== PF3D7_1303500 Sodium/hydrogen exchanger, Plasmodium falciparum ==

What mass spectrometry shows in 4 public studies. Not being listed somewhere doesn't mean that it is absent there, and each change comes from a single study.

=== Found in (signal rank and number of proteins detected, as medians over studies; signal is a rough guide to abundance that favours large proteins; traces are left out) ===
  gametocytes  rank 1600 of 4300 (1 study)
  cultured cells (Plasmodium falciparum with Homo sapiens)  rank 1500 of 2500 (1 study)
  cultured cells  rank 2000 of 3800 (2 studies, 1800 to 2300)
  asexual blood stage (Plasmodium falciparum with Homo sapiens)  rank 2900 of 5900 (1 study)